== NT5C1B (5-nucleotidase, cytosolic IB), Macaca fascicularis [A0A7N9C868] ==

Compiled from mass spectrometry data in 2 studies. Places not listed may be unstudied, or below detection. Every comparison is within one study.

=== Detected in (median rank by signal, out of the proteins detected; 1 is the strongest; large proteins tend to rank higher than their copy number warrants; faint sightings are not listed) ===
* sperm — #160 of 1500 (1 study)
* cerebral cortex — #2600 of 5300 (1 study)
* spinal cord — #3000 of 5200 (1 study)